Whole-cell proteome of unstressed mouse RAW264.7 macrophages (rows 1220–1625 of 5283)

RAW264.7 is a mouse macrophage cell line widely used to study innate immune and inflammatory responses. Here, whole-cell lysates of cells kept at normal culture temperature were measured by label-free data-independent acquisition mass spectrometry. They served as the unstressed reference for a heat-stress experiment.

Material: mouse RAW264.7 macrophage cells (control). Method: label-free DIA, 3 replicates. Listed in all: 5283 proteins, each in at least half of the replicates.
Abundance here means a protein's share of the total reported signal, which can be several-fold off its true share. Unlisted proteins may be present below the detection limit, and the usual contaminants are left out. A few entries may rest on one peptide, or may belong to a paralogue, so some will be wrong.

| rank | gene | name | amount (ppm) |
| --- | --- | --- | --- |
| 1220 | Cdc5l | Cell division cycle 5-like protein | 110 |
| 1221 | Acat2 | Acetyl-CoA acetyltransferase, cytosolic | 110 |
| 1222 | Wdr77 | Methylosome protein WDR77 | 110 |
| 1223 | Nifk | MKI67 FHA domain-interacting nucleolar phosphoprotein | 110 |
| 1224 | Ap2a1 | AP-2 complex subunit alpha-1 | 110 |
| 1225 | Mrps5 | Small ribosomal subunit protein uS5m | 110 |
| 1226 | Ide | Insulin-degrading enzyme | 110 |
| 1227 | Cox7c | Cytochrome c oxidase subunit 7C, mitochondrial | 110 |
| 1228 | Aimp2 | Aminoacyl tRNA synthase complex-interacting multifunctional protein 2 | 110 |
| 1229 | Gns | N-acetylglucosamine-6-sulfatase | 110 |
| 1230 | Mcts1 | Malignant T-cell-amplified sequence 1 | 110 |
| 1231 | Kdm2a | Lysine-specific demethylase 2A | 110 |
| 1232 | Acsl4 | Long-chain-fatty-acid--CoA ligase 4 | 110 |
| 1233 | Prpf40a | Pre-mRNA-processing factor 40 homolog A | 110 |
| 1234 | Pak1ip1 | p21-activated protein kinase-interacting protein 1 | 110 |
| 1235 | Hcfc1 | Host cell factor 1 | 110 |
| 1236 | Cuta | Protein CutA | 110 |
| 1237 | Ahcyl1 | S-adenosylhomocysteine hydrolase-like protein 1 | 110 |
| 1238 | Tpr | Nucleoprotein TPR | 110 |
| 1239 | Rilpl2 | RILP-like protein 2 | 110 |
| 1240 | Ndufa10 | NADH dehydrogenase [ubiquinone] 1 alpha subcomplex subunit 10, mitochondrial | 110 |
| 1241 | Ccdc22 | Coiled-coil domain-containing protein 22 | 110 |
| 1242 | Dr1 | Protein Dr1 | 110 |
| 1243 | Dnaja1 | DnaJ homolog subfamily A member 1 | 110 |
| 1244 | Rcn2 | Reticulocalbin-2 | 110 |
| 1245 | Far1 | Fatty acyl-CoA reductase 1 | 110 |
| 1246 | Nucb1 | Nucleobindin-1 | 110 |
| 1247 | Tmx3 | Protein disulfide-isomerase TMX3 | 110 |
| 1248 | Myo1c | Unconventional myosin-Ic | 110 |
| 1249 | Eif2a | Eukaryotic translation initiation factor 2A | 110 |
| 1250 | Lamtor2 | Ragulator complex protein LAMTOR2 | 110 |
| 1251 | Nucb2 | Nucleobindin-2 | 110 |
| 1252 | Lcp2 | Lymphocyte cytosolic protein 2 | 110 |
| 1253 | Map1s | Microtubule-associated protein 1S | 110 |
| 1254 | Xrn2 | 5'-3' exoribonuclease 2 | 110 |
| 1255 | Plaa | Phospholipase A-2-activating protein | 110 |
| 1256 | Pitpnb | Phosphatidylinositol transfer protein beta isoform | 110 |
| 1257 | Mrps6 | Small ribosomal subunit protein bS6m | 110 |
| 1258 | Elp3 | Elongator complex protein 3 | 110 |
| 1259 | Sec31a | Protein transport protein Sec31A | 110 |
| 1260 | Anxa11 | Annexin A11 | 110 |
| 1261 | Cpsf6 | Cleavage and polyadenylation specificity factor subunit 6 | 110 |
| 1262 | Impdh1 | Inosine-5'-monophosphate dehydrogenase 1 | 110 |
| 1263 | Srgap2 | SLIT-ROBO Rho GTPase-activating protein 2 | 110 |
| 1264 | Dnajc3 | DnaJ homolog subfamily C member 3 | 110 |
| 1265 | Lims1 | LIM and senescent cell antigen-like-containing domain protein 1 | 110 |
| 1266 | Rrs1 | Ribosome biogenesis regulatory protein homolog | 110 |
| 1267 | Eml4 | Echinoderm microtubule-associated protein-like 4 | 110 |
| 1268 | Shtn1 | Shootin-1 | 110 |
| 1269 | Isoc1 | Isochorismatase domain-containing protein 1 | 110 |
| 1270 | Sart3 | Spliceosome associated factor 3, U4/U6 recycling protein | 110 |
| 1271 | Cept1 | Choline/ethanolaminephosphotransferase 1 | 110 |
| 1272 | Prkacb | cAMP-dependent protein kinase catalytic subunit beta | 110 |
| 1273 | Actn4 | Alpha-actinin-4 | 110 |
| 1274 | Rnf20 | E3 ubiquitin-protein ligase BRE1A | 110 |
| 1275 | Rala | Ras-related protein Ral-A | 110 |
| 1276 | Mtpn | Myotrophin | 110 |
| 1277 | Erh | Enhancer of rudimentary homolog | 110 |
| 1278 | Sf3a1 | Splicing factor 3A subunit 1 | 110 |
| 1279 | Arhgef6 | Rho guanine nucleotide exchange factor 6 | 110 |
| 1280 | Pycr2 | Pyrroline-5-carboxylate reductase 2 | 110 |
| 1281 | Dnpep | Aspartyl aminopeptidase | 110 |
| 1282 | Atp6v1c1 | V-type proton ATPase subunit C 1 | 110 |
| 1283 | Prmt1 | Protein arginine N-methyltransferase 1 | 110 |
| 1284 | Ppp1r7 | Protein phosphatase 1 regulatory subunit 7 | 110 |
| 1285 | Sec11a | Signal peptidase complex catalytic subunit SEC11A | 110 |
| 1286 | Cd44 | CD44 antigen | 110 |
| 1287 | Nt5c | 5'(3')-deoxyribonucleotidase, cytosolic type | 100 |
| 1288 | Znf207 | BUB3-interacting and GLEBS motif-containing protein ZNF207 | 100 |
| 1289 | Eif3m | Eukaryotic translation initiation factor 3 subunit M | 100 |
| 1290 | Exosc4 | Exosome complex component RRP41 | 100 |
| 1291 | Lgmn | Legumain | 100 |
| 1292 | Timm8a1 | Mitochondrial import inner membrane translocase subunit Tim8 A | 100 |
| 1293 | Numa1 | Nuclear mitotic apparatus protein 1 | 100 |
| 1294 | Rsu1 | Ras suppressor protein 1 | 100 |
| 1295 | Snrpd1 | Small nuclear ribonucleoprotein Sm D1 | 100 |
| 1296 | Slk | STE20-like serine/threonine-protein kinase | 100 |
| 1297 | Actr1b | Beta-centractin | 100 |
| 1298 | Gfus | GDP-L-fucose synthase | 100 |
| 1299 | Dync1li1 | Cytoplasmic dynein 1 light intermediate chain 1 | 100 |
| 1300 | Imp3 | U3 small nucleolar ribonucleoprotein protein IMP3 | 100 |
| 1301 | Mapre1 | Microtubule-associated protein RP/EB family member 1 | 100 |
| 1302 | Rbm8a | RNA-binding protein 8A | 100 |
| 1303 | Ap1b1 | AP-1 complex subunit beta-1 | 100 |
| 1304 | Ilk | Scaffold protein ILK | 100 |
| 1305 | Aacs | Acetoacetyl-CoA synthetase | 100 |
| 1306 | Gtf2f2 | General transcription factor IIF subunit 2 | 100 |
| 1307 | Smarcc1 | SWI/SNF complex subunit SMARCC1 | 100 |
| 1308 | Ilf2 | Interleukin enhancer-binding factor 2 | 100 |
| 1309 | Cpne1 | Copine-1 | 100 |
| 1310 | Rbx1 | E3 ubiquitin-protein ligase RBX1 | 100 |
| 1311 | Nup155 | Nuclear pore complex protein Nup155 | 100 |
| 1312 | Drap1 | Dr1-associated corepressor | 100 |
| 1313 | Nudt21 | Cleavage and polyadenylation specificity factor subunit 5 | 100 |
| 1314 | Sec23b | Protein transport protein Sec23B | 100 |
| 1315 | Dglucy | D-glutamate cyclase, mitochondrial | 100 |
| 1316 | Acads | Short-chain specific acyl-CoA dehydrogenase, mitochondrial | 100 |
| 1317 | Sae1 | SUMO-activating enzyme subunit 1 | 100 |
| 1318 | Dera | Deoxyribose-phosphate aldolase | 100 |
| 1319 | Pon3 | Serum paraoxonase/lactonase 3 | 100 |
| 1320 | Dhrs1 | Dehydrogenase/reductase SDR family member 1 | 100 |
| 1321 | Mrps28 | Small ribosomal subunit protein bS1m | 100 |
| 1322 | Usp39 | Ubiquitin carboxyl-terminal hydrolase 39 | 100 |
| 1323 | Dctn2 | Dynactin subunit 2 | 100 |
| 1324 | Lypla2 | Acyl-protein thioesterase 2 | 100 |
| 1325 | Ssr4 | Translocon-associated protein subunit delta | 100 |
| 1326 | Tpd52 | Tumor protein D52 | 100 |
| 1327 | Hibadh | 3-hydroxyisobutyrate dehydrogenase, mitochondrial | 100 |
| 1328 | Akr1e2 | 1,5-anhydro-D-fructose reductase | 100 |
| 1329 | Cyb5b | Cytochrome b5 type B | 100 |
| 1330 | Plod3 | Multifunctional procollagen lysine hydroxylase and glycosyltransferase LH3 | 100 |
| 1331 | Mrpl22 | Large ribosomal subunit protein uL22m | 100 |
| 1332 | Dnajc16 | DnaJ homolog subfamily C member 16 | 100 |
| 1333 | Abr | Active breakpoint cluster region-related protein | 100 |
| 1334 | Plch1 | 1-phosphatidylinositol 4,5-bisphosphate phosphodiesterase eta-1 | 100 |
| 1335 | Pgrmc2 | Membrane-associated progesterone receptor component 2 | 100 |
| 1336 | Trpv2 | Transient receptor potential cation channel subfamily V member 2 | 100 |
| 1337 | Dnajc2 | DnaJ homolog subfamily C member 2 | 100 |
| 1338 | Syngr2 | Synaptogyrin-2 | 100 |
| 1339 | Ethe1 | Persulfide dioxygenase ETHE1, mitochondrial | 100 |
| 1340 | Tbcb | Tubulin-folding cofactor B | 100 |
| 1341 | Ezr | Ezrin | 100 |
| 1342 | Mrps27 | Small ribosomal subunit protein mS27 | 100 |
| 1343 | Pycr3 | Pyrroline-5-carboxylate reductase 3 | 100 |
| 1344 | Dpm1 | Dolichol-phosphate mannosyltransferase subunit 1 | 100 |
| 1345 | Ndufs5 | NADH dehydrogenase [ubiquinone] iron-sulfur protein 5 | 100 |
| 1346 | Eif3j1 | Eukaryotic translation initiation factor 3 subunit J-A | 99 |
| 1347 | Alg8 | Dolichyl pyrophosphate Glc1Man9GlcNAc2 alpha-1,3-glucosyltransferase | 99 |
| 1348 | Sbds | Ribosome maturation protein SBDS | 99 |
| 1349 | Gmpr2 | GMP reductase 2 | 99 |
| 1350 | Smu1 | WD40 repeat-containing protein SMU1 | 99 |
| 1351 | Snx1 | Sorting nexin-1 | 99 |
| 1352 | Tsn | Translin | 99 |
| 1353 | Swap70 | Switch-associated protein 70 | 99 |
| 1354 | Cope | Coatomer subunit epsilon | 99 |
| 1355 | Arrb2 | Beta-arrestin-2 | 99 |
| 1356 | Lss | Lanosterol synthase | 99 |
| 1357 | Naga | Alpha-N-acetylgalactosaminidase | 99 |
| 1358 | Slc25a22 | Mitochondrial glutamate carrier 1 | 99 |
| 1359 | Mapk14 | Mitogen-activated protein kinase 14 | 99 |
| 1360 | Gtpbp1 | GTP-binding protein 1 | 99 |
| 1361 | Cers2 | Ceramide synthase 2 | 99 |
| 1362 | Pdxdc1 | Pyridoxal-dependent decarboxylase domain-containing protein 1 | 98 |
| 1363 | Rbm3 | RNA-binding protein 3 | 98 |
| 1364 | Chchd2 | Coiled-coil-helix-coiled-coil-helix domain-containing protein 2 | 98 |
| 1365 | Phf5a | PHD finger-like domain-containing protein 5A | 98 |
| 1366 | Ccs | Copper chaperone for superoxide dismutase | 98 |
| 1367 | Plpbp | Pyridoxal phosphate homeostasis protein | 98 |
| 1368 | Mrpl9 | Large ribosomal subunit protein bL9m | 98 |
| 1369 | Sec61a2 | Protein transport protein Sec61 subunit alpha isoform 2 | 98 |
| 1370 | Son | Protein SON | 98 |
| 1371 | Gbe1 | 1,4-alpha-glucan-branching enzyme | 97 |
| 1372 | Myh14 | Myosin-14 | 97 |
| 1373 | Dis3 | Exosome complex exonuclease RRP44 | 97 |
| 1374 | Drg2 | Developmentally-regulated GTP-binding protein 2 | 97 |
| 1375 | Tns3 | Tensin-3 | 97 |
| 1376 | Tomm34 | Mitochondrial import receptor subunit TOM34 | 97 |
| 1377 | Mrps23 | Small ribosomal subunit protein mS23 | 97 |
| 1378 | Snrnp200 | U5 small nuclear ribonucleoprotein 200 kDa helicase | 97 |
| 1379 | Atp13a2 | Polyamine-transporting ATPase 13A2 | 97 |
| 1380 | Gatm | Glycine amidinotransferase, mitochondrial | 97 |
| 1381 | Ckap5 | Cytoskeleton-associated protein 5 | 97 |
| 1382 | Kif4 | Chromosome-associated kinesin KIF4 | 97 |
| 1383 | Ddx27 | Probable ATP-dependent RNA helicase DDX27 | 97 |
| 1384 | Adrm1 | Proteasomal ubiquitin receptor ADRM1 | 96 |
| 1385 | Baz1b | Tyrosine-protein kinase BAZ1B | 96 |
| 1386 | Rexo2 | Oligoribonuclease, mitochondrial | 96 |
| 1387 | Rpa3 | Replication protein A 14 kDa subunit | 96 |
| 1388 | Metap1 | Methionine aminopeptidase 1 | 96 |
| 1389 | Mms19 | MMS19 nucleotide excision repair protein homolog | 96 |
| 1390 | Smc3 | Structural maintenance of chromosomes protein 3 | 96 |
| 1391 | Rabggta | Geranylgeranyl transferase type-2 subunit alpha | 96 |
| 1392 | Tars2 | Threonine--tRNA ligase, mitochondrial | 96 |
| 1393 | Cluh | Clustered mitochondria protein homolog | 95 |
| 1394 | Gatd3 | Glutamine amidotransferase-like class 1 domain-containing protein 3, mitochondrial | 95 |
| 1395 | Emc2 | ER membrane protein complex subunit 2 | 95 |
| 1396 | Gpx4 | Phospholipid hydroperoxide glutathione peroxidase GPX4 | 95 |
| 1397 | Rnf126 | E3 ubiquitin-protein ligase RNF126 | 95 |
| 1398 | Acot2 | Acyl-coenzyme A thioesterase 2, mitochondrial | 95 |
| 1399 | Slc25a10 | Mitochondrial dicarboxylate carrier | 95 |
| 1400 | Dbt | Lipoamide acyltransferase component of branched-chain alpha-keto acid dehydrogenase complex, mitochondrial | 95 |
| 1401 | Gmppb | Mannose-1-phosphate guanylyltransferase catalytic subunit beta | 95 |
| 1402 | Rhot1 | Mitochondrial Rho GTPase 1 | 95 |
| 1403 | Denr | Density-regulated protein | 95 |
| 1404 | Eloc | Elongin-C | 95 |
| 1405 | Dusp3 | Dual specificity protein phosphatase 3 | 95 |
| 1406 | Grk2 | Beta-adrenergic receptor kinase 1 | 95 |
| 1407 | Bid | BH3-interacting domain death agonist | 95 |
| 1408 | Specc1 | Cytospin-B | 95 |
| 1409 | Pdhx | Pyruvate dehydrogenase protein X component, mitochondrial | 94 |
| 1410 | Rap1b | Ras-related protein Rap-1b | 94 |
| 1411 | Usp7 | Ubiquitin carboxyl-terminal hydrolase 7 | 94 |
| 1412 | Aldh3b1 | Aldehyde dehydrogenase family 3 member B1 | 94 |
| 1413 | Ugp2 | UTP--glucose-1-phosphate uridylyltransferase | 94 |
| 1414 | Edf1 | Endothelial differentiation-related factor 1 | 94 |
| 1415 | Etfdh | Electron transfer flavoprotein-ubiquinone oxidoreductase, mitochondrial | 94 |
| 1416 | Sumo1 | Small ubiquitin-related modifier 1 | 94 |
| 1417 | Rrp12 | RRP12-like protein | 94 |
| 1418 | Rpa2 | Replication protein A 32 kDa subunit | 94 |
| 1419 | Trmt2a | tRNA (uracil-5-)-methyltransferase homolog A | 93 |
| 1420 | Esyt1 | Extended synaptotagmin-1 | 93 |
| 1421 | Ddx47 | Probable ATP-dependent RNA helicase DDX47 | 93 |
| 1422 | Eef1e1 | Eukaryotic translation elongation factor 1 epsilon-1 | 93 |
| 1423 | Nup62 | Nuclear pore glycoprotein p62 | 93 |
| 1424 | Pgam5 | Serine/threonine-protein phosphatase PGAM5, mitochondrial | 93 |
| 1425 | Srp68 | Signal recognition particle subunit SRP68 | 93 |
| 1426 | Pitpna | Phosphatidylinositol transfer protein alpha isoform | 93 |
| 1427 | Krr1 | KRR1 small subunit processome component homolog | 92 |
| 1428 | Wdfy4 | WD repeat- and FYVE domain-containing protein 4 | 92 |
| 1429 | Dcps | m7GpppX diphosphatase | 92 |
| 1430 | Pnn | Pinin | 92 |
| 1431 | Mecr | Enoyl-[acyl-carrier-protein] reductase, mitochondrial | 92 |
| 1432 | Dync1i2 | Cytoplasmic dynein 1 intermediate chain 2 | 92 |
| 1433 | Bag6 | Large proline-rich protein BAG6 | 92 |
| 1434 | Clptm1 | Putative lipid scramblase CLPTM1 | 92 |
| 1435 | Ap3b1 | AP-3 complex subunit beta-1 | 92 |
| 1436 | Smarca4 | SWI/SNF-related matrix-associated actin-dependent regulator of chromatin subfamily A member 4 | 92 |
| 1437 | Msto1 | Protein misato homolog 1 | 91 |
| 1438 | Atp5mk | ATP synthase F(0) complex subunit k, mitochondrial | 91 |
| 1439 | Ddx42 | ATP-dependent RNA helicase DDX42 | 91 |
| 1440 | Qki | KH domain-containing RNA-binding protein QKI | 91 |
| 1441 | FAM120A | Constitutive coactivator of PPAR-gamma-like protein 1 | 91 |
| 1442 | Trappc3 | Trafficking protein particle complex subunit 3 | 91 |
| 1443 | Ifitm3 | Interferon-induced transmembrane protein 3 | 91 |
| 1444 | Hspa14 | Heat shock 70 kDa protein 14 | 91 |
| 1445 | Rrp9 | U3 small nucleolar RNA-interacting protein 2 | 91 |
| 1446 | Cfdp1 | Craniofacial development protein 1 | 91 |
| 1447 | Praf2 | PRA1 family protein 2 | 91 |
| 1448 | Emc4 | ER membrane protein complex subunit 4 | 91 |
| 1449 | Dnajc8 | DnaJ homolog subfamily C member 8 | 90 |
| 1450 | Npm3 | Nucleoplasmin-3 | 90 |
| 1451 | Niban1 | Protein Niban 1 | 90 |
| 1452 | Emc1 | ER membrane protein complex subunit 1 | 90 |
| 1453 | Arf5 | ADP-ribosylation factor 5 | 90 |
| 1454 | Pals2 | Protein PALS2 | 90 |
| 1455 | Ube4b | Ubiquitin conjugation factor E4 B | 90 |
| 1456 | Emc6 | ER membrane protein complex subunit 6 | 90 |
| 1457 | Mrpl46 | Large ribosomal subunit protein mL46 | 90 |
| 1458 | Ndufb4 | NADH dehydrogenase [ubiquinone] 1 beta subcomplex subunit 4 | 90 |
| 1459 | Huwe1 | E3 ubiquitin-protein ligase HUWE1 | 89 |
| 1460 | Txndc17 | Thioredoxin domain-containing protein 17 | 89 |
| 1461 | Adam17 | Disintegrin and metalloproteinase domain-containing protein 17 | 89 |
| 1462 | Drg1 | Developmentally-regulated GTP-binding protein 1 | 89 |
| 1463 | Mrpl24 | Large ribosomal subunit protein uL24m | 89 |
| 1464 | Cdk1 | Cyclin-dependent kinase 1 | 89 |
| 1465 | Shmt1 | Serine hydroxymethyltransferase, cytosolic | 89 |
| 1466 | Cmas | N-acylneuraminate cytidylyltransferase | 89 |
| 1467 | Ftl1 | Ferritin light chain 1 | 89 |
| 1468 | Eif1ax | Eukaryotic translation initiation factor 1A, X-chromosomal | 89 |
| 1469 | Derl1 | Derlin-1 | 89 |
| 1470 | Mrps16 | Small ribosomal subunit protein bS16m | 89 |
| 1471 | Phf6 | PHD finger protein 6 | 89 |
| 1472 | Cst3 | Cystatin-C | 89 |
| 1473 | Pde12 | 2',5'-phosphodiesterase 12 | 88 |
| 1474 | Rad50 | DNA repair protein RAD50 | 88 |
| 1475 | Ncbp1 | Nuclear cap-binding protein subunit 1 | 88 |
| 1476 | Ndufs2 | NADH dehydrogenase [ubiquinone] iron-sulfur protein 2, mitochondrial | 88 |
| 1477 | Mrpl41 | Large ribosomal subunit protein mL41 | 88 |
| 1478 | Aldh1l2 | Mitochondrial 10-formyltetrahydrofolate dehydrogenase | 88 |
| 1479 | Dap3 | Small ribosomal subunit protein mS29 | 88 |
| 1480 | mt-Nd3 | NADH-ubiquinone oxidoreductase chain 3 | 88 |
| 1481 | Rbbp7 | Histone-binding protein RBBP7 | 88 |
| 1482 | H2-K1 | H-2 class I histocompatibility antigen, K-D alpha chain | 88 |
| 1483 | Mob1b/Mob1a | MOB kinase activator 1B | 88 |
| 1484 | Lypla1 | Acyl-protein thioesterase 1 | 88 |
| 1485 | Zc3h15 | Zinc finger CCCH domain-containing protein 15 | 87 |
| 1486 | Kpna6 | Importin subunit alpha-7 | 87 |
| 1487 | Vma22 | Vacuolar ATPase assembly protein VMA22 | 87 |
| 1488 | Alcam | CD166 antigen | 87 |
| 1489 | Lsm6 | U6 snRNA-associated Sm-like protein LSm6 | 87 |
| 1490 | Hpcal1 | Hippocalcin-like protein 1 | 87 |
| 1491 | Prpf6 | Pre-mRNA-processing factor 6 | 87 |
| 1492 | S100a13 | Protein S100-A13 | 87 |
| 1493 | Lrrc40 | Leucine-rich repeat-containing protein 40 | 87 |
| 1494 | Arhgap17 | Rho GTPase-activating protein 17 | 87 |
| 1495 | Ufd1 | Ubiquitin recognition factor in ER-associated degradation protein 1 | 87 |
| 1496 | Nrdc | Nardilysin | 87 |
| 1497 | Cdk4 | Cyclin-dependent kinase 4 | 87 |
| 1498 | Fxr1 | RNA-binding protein FXR1 | 86 |
| 1499 | Arhgap45 | Rho GTPase-activating protein 45 | 86 |
| 1500 | Hdgfl2 | Hepatoma-derived growth factor-related protein 2 | 86 |
| 1501 | Acad9 | Complex I assembly factor ACAD9, mitochondrial | 86 |
| 1502 | Sf3a2 | Splicing factor 3A subunit 2 | 86 |
| 1503 | Vrk1 | Serine/threonine-protein kinase VRK1 | 86 |
| 1504 | Safb2 | Scaffold attachment factor B2 | 86 |
| 1505 | Ostf1 | Osteoclast-stimulating factor 1 | 86 |
| 1506 | Thop1 | Thimet oligopeptidase | 86 |
| 1507 | Rps6ka1 | Ribosomal protein S6 kinase alpha-1 | 86 |
| 1508 | Pold1 | DNA polymerase delta catalytic subunit | 86 |
| 1509 | Wdr5 | WD repeat-containing protein 5 | 86 |
| 1510 | Ctnnbl1 | Beta-catenin-like protein 1 | 86 |
| 1511 | Skic8 | Superkiller complex protein 8 | 86 |
| 1512 | Gps1 | COP9 signalosome complex subunit 1 | 86 |
| 1513 | Rpl37 | Large ribosomal subunit protein eL37 | 85 |
| 1514 | Naa50 | N-alpha-acetyltransferase 50 | 85 |
| 1515 | Alox5 | Polyunsaturated fatty acid 5-lipoxygenase | 85 |
| 1516 | Commd2 | COMM domain-containing protein 2 | 85 |
| 1517 | Ptpn1 | Tyrosine-protein phosphatase non-receptor type 1 | 85 |
| 1518 | Rnmt | mRNA cap guanine-N(7) methyltransferase | 85 |
| 1519 | Magt1 | Dolichyl-diphosphooligosaccharide--protein glycosyltransferase subunit MAGT1 | 85 |
| 1520 | Mrpl17 | Large ribosomal subunit protein bL17m | 85 |
| 1521 | Mrpl21 | Large ribosomal subunit protein bL21m | 85 |
| 1522 | Prpf3 | U4/U6 small nuclear ribonucleoprotein Prp3 | 85 |
| 1523 | Pccb | Propionyl-CoA carboxylase beta chain, mitochondrial | 85 |
| 1524 | Ddx18 | ATP-dependent RNA helicase DDX18 | 85 |
| 1525 | Smc4 | Structural maintenance of chromosomes protein 4 | 85 |
| 1526 | Preb | Guanine nucleotide-exchange factor SEC12 | 85 |
| 1527 | Rab21 | Ras-related protein Rab-21 | 84 |
| 1528 | Tm9sf4 | Transmembrane 9 superfamily member 4 | 84 |
| 1529 | Nup88 | Nuclear pore complex protein Nup88 | 84 |
| 1530 | Oas1a | 2'-5'-oligoadenylate synthase 1A | 84 |
| 1531 | Carm1 | Histone-arginine methyltransferase CARM1 | 84 |
| 1532 | Wdr82 | WD repeat-containing protein 82 | 84 |
| 1533 | Nemf | Ribosome quality control complex subunit NEMF | 83 |
| 1534 | Arglu1 | Arginine and glutamate-rich protein 1 | 83 |
| 1535 | Timm44 | Mitochondrial import inner membrane translocase subunit TIM44 | 83 |
| 1536 | Copg2 | Coatomer subunit gamma-2 | 83 |
| 1537 | Mrps30 | Large ribosomal subunit protein mL65 | 83 |
| 1538 | Rars2 | Probable arginine--tRNA ligase, mitochondrial | 83 |
| 1539 | Ldhb | L-lactate dehydrogenase B chain | 83 |
| 1540 | Dpp3 | Dipeptidyl peptidase 3 | 83 |
| 1541 | Ebp | 3-beta-hydroxysteroid-Delta(8),Delta(7)-isomerase | 83 |
| 1542 | Tomm22 | Mitochondrial import receptor subunit TOM22 homolog | 83 |
| 1543 | Mmut | Methylmalonyl-CoA mutase, mitochondrial | 83 |
| 1544 | Kpna3 | Importin subunit alpha-4 | 83 |
| 1545 | Tpp1 | Tripeptidyl-peptidase 1 | 82 |
| 1546 | Cdk11b | Cyclin-dependent kinase 11B | 82 |
| 1547 | Jpt2 | Jupiter microtubule associated homolog 2 | 82 |
| 1548 | Gpsm3 | G-protein-signaling modulator 3 | 82 |
| 1549 | Trnt1 | CCA tRNA nucleotidyltransferase 1, mitochondrial | 82 |
| 1550 | Nob1 | RNA-binding protein NOB1 | 82 |
| 1551 | Cnot1 | CCR4-NOT transcription complex subunit 1 | 82 |
| 1552 | Arl1 | ADP-ribosylation factor-like protein 1 | 81 |
| 1553 | Mrpl37 | Large ribosomal subunit protein mL37 | 81 |
| 1554 | G3bp2 | Ras GTPase-activating protein-binding protein 2 | 81 |
| 1555 | Ranbp3 | Ran-binding protein 3 | 81 |
| 1556 | Mrpl48 | Large ribosomal subunit protein mL48 | 81 |
| 1557 | Hnrnph2 | Heterogeneous nuclear ribonucleoprotein H2 | 81 |
| 1558 | Ivd | Isovaleryl-CoA dehydrogenase, mitochondrial | 81 |
| 1559 | Rfc5 | Replication factor C subunit 5 | 81 |
| 1560 | Afdn | Afadin | 81 |
| 1561 | Mrpl1 | Large ribosomal subunit protein uL1m | 81 |
| 1562 | Ubxn1 | UBX domain-containing protein 1 | 81 |
| 1563 | Rbm17 | Splicing factor 45 | 81 |
| 1564 | Arpp19 | cAMP-regulated phosphoprotein 19 | 81 |
| 1565 | Chchd3 | MICOS complex subunit Mic19 | 81 |
| 1566 | Eml2 | Echinoderm microtubule-associated protein-like 2 | 81 |
| 1567 | Xpot | Exportin-T | 80 |
| 1568 | Rfc2 | Replication factor C subunit 2 | 80 |
| 1569 | Cyth4 | Cytohesin-4 | 80 |
| 1570 | Oas3 | 2'-5'-oligoadenylate synthase 3 | 80 |
| 1571 | Mpp1 | 55 kDa erythrocyte membrane protein | 80 |
| 1572 | Eif2b4 | Translation initiation factor eIF2B subunit delta | 80 |
| 1573 | Gng2 | Guanine nucleotide-binding protein G(I)/G(S)/G(O) subunit gamma-2 | 80 |
| 1574 | Exosc6 | Exosome complex component MTR3 | 80 |
| 1575 | Nup214 | Nuclear pore complex protein Nup214 | 80 |
| 1576 | Plcg2 | 1-phosphatidylinositol 4,5-bisphosphate phosphodiesterase gamma-2 | 80 |
| 1577 | Sltm | SAFB-like transcription modulator | 80 |
| 1578 | Hmgcl | Hydroxymethylglutaryl-CoA lyase, mitochondrial | 80 |
| 1579 | Arf6 | ADP-ribosylation factor 6 | 80 |
| 1580 | Faf1 | FAS-associated factor 1 | 80 |
| 1581 | Sqstm1 | Sequestosome-1 | 79 |
| 1582 | Tes | Testin | 79 |
| 1583 | Them6 | Protein THEM6 | 79 |
| 1584 | Htra2 | Serine protease HTRA2, mitochondrial | 79 |
| 1585 | Eppk1 | Epiplakin | 79 |
| 1586 | Was | Actin nucleation-promoting factor WAS | 79 |
| 1587 | Lactb2 | Endoribonuclease LACTB2 | 79 |
| 1588 | Pik3c3 | Phosphatidylinositol 3-kinase catalytic subunit type 3 | 79 |
| 1589 | Nup54 | Nuclear pore complex protein Nup54 | 79 |
| 1590 | Pfkfb4 | 6-phosphofructo-2-kinase/fructose-2,6-bisphosphatase 4 | 79 |
| 1591 | RTRAF | RNA transcription, translation and transport factor protein | 79 |
| 1592 | Nucks1 | Nuclear ubiquitous casein and cyclin-dependent kinase substrate 1 | 79 |
| 1593 | Ddt | D-dopachrome decarboxylase | 79 |
| 1594 | Ssbp1 | Single-stranded DNA-binding protein, mitochondrial | 79 |
| 1595 | Coro7 | Coronin-7 | 79 |
| 1596 | Cwc15 | Spliceosome-associated protein CWC15 homolog | 79 |
| 1597 | Msh2 | DNA mismatch repair protein Msh2 | 79 |
| 1598 | Map2k3 | Dual specificity mitogen-activated protein kinase kinase 3 | 79 |
| 1599 | Pin1 | Peptidyl-prolyl cis-trans isomerase NIMA-interacting 1 | 78 |
| 1600 | Hdac7 | Histone deacetylase 7 | 78 |
| 1601 | Gnpda1 | Glucosamine-6-phosphate deaminase 1 | 78 |
| 1602 | Acaca | Acetyl-CoA carboxylase 1 | 78 |
| 1603 | Msmo1 | Methylsterol monooxygenase 1 | 78 |
| 1604 | Twf1 | Twinfilin-1 | 78 |
| 1605 | Supt5h | Transcription elongation factor SPT5 | 78 |
| 1606 | Creg1 | Protein CREG1 | 78 |
| 1607 | Fam136a | Protein FAM136A | 78 |
| 1608 | Gclm | Glutamate--cysteine ligase regulatory subunit | 78 |
| 1609 | Cryz | Quinone oxidoreductase | 78 |
| 1610 | Sec11c | Signal peptidase complex catalytic subunit SEC11C | 78 |
| 1611 | Tmx1 | Thioredoxin-related transmembrane protein 1 | 78 |
| 1612 | Trim25 | E3 ubiquitin/ISG15 ligase TRIM25 | 78 |
| 1613 | Pmm2 | Phosphomannomutase 2 | 78 |
| 1614 | Hsd17b11 | Estradiol 17-beta-dehydrogenase 11 | 78 |
| 1615 | Tp53rkb | EKC/KEOPS complex subunit Tp53rkb | 78 |
| 1616 | Sin3a | Paired amphipathic helix protein Sin3a | 78 |
| 1617 | Cdk9 | Cyclin-dependent kinase 9 | 78 |
| 1618 | Glb1 | Beta-galactosidase | 77 |
| 1619 | Asrgl1 | Isoaspartyl peptidase/L-asparaginase | 77 |
| 1620 | Tomm70 | Mitochondrial import receptor subunit TOM70 | 77 |
| 1621 | Pafah1b1 | Platelet-activating factor acetylhydrolase IB subunit beta | 77 |
| 1622 | Nfkb1 | Nuclear factor NF-kappa-B p105 subunit | 77 |
| 1623 | Rpap3 | RNA polymerase II-associated protein 3 | 77 |
| 1624 | Snx4 | Sorting nexin-4 | 77 |
| 1625 | Stxbp1 | Syntaxin-binding protein 1 | 77 |